# HNRNPM – Heterogeneous nuclear ribonucleoprotein M in Canis lupus

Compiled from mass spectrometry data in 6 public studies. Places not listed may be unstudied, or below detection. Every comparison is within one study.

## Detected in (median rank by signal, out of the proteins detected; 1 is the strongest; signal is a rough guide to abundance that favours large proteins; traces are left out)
  MDCK cells (Canis lupus familiaris with Influenza A virus) [#37 of 1300 (1 study)]
  SI-6 cells (Canis lupus familiaris with Influenza A virus) [#42 of 1300 (1 study)]
  endothelial colony-forming cells [#110 of 7200 (1 study)]
  mammary tumor [#69 of 2000 (1 study)]

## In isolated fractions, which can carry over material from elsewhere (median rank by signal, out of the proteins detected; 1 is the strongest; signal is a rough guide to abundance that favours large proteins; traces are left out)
  MDCK cells, extracellular vesicles [#190 of 780 (1 study)]
  dog uterine stromal cells, extracellular vesicles [#500 of 2200 (1 study)]
  jejunum, mucus [#690 of 3500 (1 study)]
  distal colon, mucus [#900 of 3600 (1 study)]
  duodenum, mucus [#880 of 3300 (1 study)]
  ileum, mucus [#860 of 3100 (1 study)]